## Hordeum vulgare M0V315 (Uncharacterized protein)

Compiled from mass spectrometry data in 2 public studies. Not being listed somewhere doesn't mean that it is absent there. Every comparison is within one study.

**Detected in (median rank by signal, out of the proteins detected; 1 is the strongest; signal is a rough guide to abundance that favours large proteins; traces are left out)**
- root; #260 of 1900 (1 study)
- shoot; #290 of 1800 (1 study)
- root tip; #480 of 3900 (1 study)